**Rab11 family-interacting protein 5 (Rab11fip5), Rattus norvegicus**

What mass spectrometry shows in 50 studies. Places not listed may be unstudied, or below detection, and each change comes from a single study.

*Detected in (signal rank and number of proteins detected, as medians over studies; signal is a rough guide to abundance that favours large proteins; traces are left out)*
• medial prefrontal cortex — rank 1100 of 4500 (1 study)
• visual cortex — rank 740 of 1900 (1 study)
• cerebellum molecular layer — rank 1300 of 5100 (1 study)
• nucleus accumbens — rank 1600 of 5900 (2 studies, 1200 to 1900)
• frontal cortex — rank 1600 of 5800 (2 studies, 1300 to 1800)
• left ventricle — rank 1500 of 5400 (1 study)
• cerebellar white matter — rank 1400 of 4900 (1 study)
• kidney — rank 1700 of 6200 (4 studies, 980 to 2400)
• left atrium — rank 1600 of 5600 (1 study)
• right atrium — rank 1700 of 5700 (1 study)
• heart — rank 1500 of 4400 (7 studies, 300 to 2400)
• medial amygdala — rank 1600 of 4500 (1 study)
• NR8383 cells — rank 1800 of 6000 (1 study)
• atrial cardiomyocytes — rank 1600 of 4400 (1 study)
• cardiomyocytes — rank 1500 of 4000 (3 studies, 1200 to 2000)
• right ventricle — rank 1800 of 5300 (1 study)
• kidney tubules — rank 1900 of 5900 (1 study)
• hippocampus — rank 1900 of 4800 (7 studies, 900 to 3100)
• cardiac fibroblasts — rank 1500 of 2800 (1 study)
• brain — rank 1800 of 3600 (4 studies, 1100 to 3500)
• neocortex — rank 1700 of 3300 (1 study)
• bone marrow mesenchymal stromal cells — rank 2600 of 7300 (1 study)
• heart left ventricle — rank 1800 of 3300 (4 studies, 1400 to 2000)
• cortical neurons — rank 2200 of 4700 (1 study)
• Sertoli cells — rank 2400 of 4400 (1 study)
• cerebral cortex — rank 2300 of 3900 (1 study)
• spinal cord — rank 3000 of 6700 (2 studies, 2800 to 3100)
• glomerulus — rank 3000 of 6200 (1 study)
• neurointermediate lobe of pituitary — rank 3400 of 7400 (2 studies, 3100 to 3600)
• testis — rank 3400 of 5600 (1 study)
• INS-1E cells — rank 6900 of 10000 (1 study)

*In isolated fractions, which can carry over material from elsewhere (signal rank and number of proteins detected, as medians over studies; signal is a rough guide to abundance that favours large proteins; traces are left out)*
• L6 myoblasts, membranes — rank 810 of 6200 (1 study)
• frontal cortex, synaptosomes — rank 1600 of 6700 (1 study)

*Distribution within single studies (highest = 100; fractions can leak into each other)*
• kidney 100, testis 45, lung 23
• tumor cell spheroids 100, angiotumoroids 35, microvascular fragment spheroids 26
• fractions of INS-1E cells: nucleus 100, membranes 31, whole 20, cytoplasm 5

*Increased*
• 3 days of differentiation vs undifferentiated myoblasts, in membrane-enriched fraction of rat L6 myoblast cell line differentiated into myotubes: 2x (n=3)
• 7-day myotubes vs undifferentiated myoblasts, in membrane-enriched fraction of rat L6 myoblast cell line differentiated into myotubes: 1.9x (n=3)

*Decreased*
• angiotumoroid (tumor cells plus microvascular fragments) vs tumor cell spheroid, in angiotumoroids of primary rat breast tumor cells co-cultured with adipose-derived microvascular fragments in low-attachment culture vs spheroids of primary rat breast tumor cells grown in low-attachment culture: 2.8x (n=4)
• MCAO with 1 day reperfusion vs sham, in right cerebral cortex of adult rats: 1.5x (n=4)
• MCAO with 7 days reperfusion vs sham, in right cerebral cortex of adult rats: 1.5x (n=4)
• thapsigargin 200 nM (16 h) vs untreated, in rat INS-1E insulinoma cells: 1.3x (n=2)
• iE-DAP (24 h) vs untreated, in rat alveolar macrophage NR8383 cells: 1.6x (n=4)

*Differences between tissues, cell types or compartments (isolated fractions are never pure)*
• nucleus vs total lysate, in Rattus norvegicus INS-1E cells: 4.1x higher (n=3)
• kidney vs liver, in Rattus norvegicus: quantified only in kidney (n=3)
• lung vs kidney, in Rattus norvegicus: 4.6x lower (n=4)
• testis vs kidney, in Rattus norvegicus: 2.2x lower (n=4)

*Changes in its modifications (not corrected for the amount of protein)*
• S1058 phosphorylation (A0A0G2K1W1): cyclosporine A (3 days) vs saline vehicle, in kidney of Wistar rats: 1.4x lower (n=4)
• S1058 phosphorylation (A0A0G2K1W1): DNP vs untreated, in differentiated rat L6 myotubes: 2.7x lower (n=4)
• S1058 phosphorylation (A0A0G2K1W1): aripiprazole vs untreated, in differentiated rat L6 myotubes: 1.6x lower (n=4)
• S1084 phosphorylation (A0A0G2K1W1): DNP vs untreated, in differentiated rat L6 myotubes: quantified only in DNP (n=4)
• S1098 phosphorylation (A0A0G2K1W1): aripiprazole vs untreated, in differentiated rat L6 myotubes: quantified only in aripiprazole (n=4)
• S136 phosphorylation (A0A0G2K1W1): DNP vs untreated, in differentiated rat L6 myotubes: 7.1x higher (n=4)
• S136 phosphorylation (A0A0G2K1W1): aripiprazole vs untreated, in differentiated rat L6 myotubes: 4.9x higher (n=4)
• S136 phosphorylation (A0A0G2K1W1): AICAR and A-769662 vs untreated, in differentiated rat L6 myotubes: 4.3x higher (n=3)
• S139 phosphorylation (A0A0G2K1W1): berberine vs untreated, in differentiated rat L6 myotubes: 3.4x higher (n=4)
• S139 phosphorylation (A0A0G2K1W1): DNP vs untreated, in differentiated rat L6 myotubes: 11x higher (n=4)
• S139 phosphorylation (A0A0G2K1W1): aripiprazole vs untreated, in differentiated rat L6 myotubes: 5.5x higher (n=4)
• S139 phosphorylation (A0A0G2K1W1): AICAR and A-769662 vs untreated, in differentiated rat L6 myotubes: 3.9x higher (n=3)
• S152 phosphorylation (A0A0G2K1W1): DNP vs untreated, in differentiated rat L6 myotubes: 2.6x lower (n=4)
• S152 phosphorylation (A0A0G2K1W1): aripiprazole vs untreated, in differentiated rat L6 myotubes: 1.7x lower (n=4)
• S188 phosphorylation (A0A0G2K1W1): DNP vs untreated, in differentiated rat L6 myotubes: quantified only in DNP (n=4)
• S188 phosphorylation (A0A0G2K1W1): aripiprazole vs untreated, in differentiated rat L6 myotubes: quantified only in aripiprazole (n=4)
• S246 phosphorylation (A0A0G2K1W1): thapsigargin vs untreated, in differentiated rat L6 myotubes: 4x higher (n=4)
• S251 phosphorylation (A0A0G2K1W1): thapsigargin vs untreated, in differentiated rat L6 myotubes: 3.1x higher (n=4)
• S251 phosphorylation (A0A0G2K1W1): hyperosmotic stress vs untreated, in differentiated rat L6 myotubes: 2.8x higher (n=3)
• S333 phosphorylation (A0A0G2K1W1): DNP vs untreated, in differentiated rat L6 myotubes: 6.6x higher (n=4)
• S339 phosphorylation (A0A0G2K1W1): DNP vs untreated, in differentiated rat L6 myotubes: 5.8x lower (n=4)
• S339 phosphorylation (A0A0G2K1W1): hyperosmotic stress vs untreated, in differentiated rat L6 myotubes: 1.6x higher (n=3)
• S341 phosphorylation (A0A0G2K1W1): DNP vs untreated, in differentiated rat L6 myotubes: 3.1x lower (n=4)
• S345 phosphorylation (A0A0G2K1W1): DNP vs untreated, in differentiated rat L6 myotubes: 2.9x lower (n=4)
• S345 phosphorylation (A0A0G2K1W1): hyperosmotic stress vs untreated, in differentiated rat L6 myotubes: 2.1x higher (n=3)
• S65 phosphorylation (A0A0G2K1W1): thapsigargin vs untreated, in differentiated rat L6 myotubes: quantified only in thapsigargin (n=4)
• S807 phosphorylation (A0A0G2K1W1): DNP vs untreated, in differentiated rat L6 myotubes: quantified only in DNP (n=4)
• S807 phosphorylation (A0A0G2K1W1): aripiprazole vs untreated, in differentiated rat L6 myotubes: quantified only in aripiprazole (n=4)
• T161 phosphorylation (A0A0G2K1W1): DNP vs untreated, in differentiated rat L6 myotubes: 2.4x higher (n=4)
• T161 phosphorylation (A0A0G2K1W1): thapsigargin vs untreated, in differentiated rat L6 myotubes: 6.7x higher (n=4)
• T249 phosphorylation (A0A0G2K1W1): thapsigargin vs untreated, in differentiated rat L6 myotubes: quantified only in thapsigargin (n=4)
• T748 phosphorylation (A0A0G2K1W1): aripiprazole vs untreated, in differentiated rat L6 myotubes: 3.3x lower (n=4)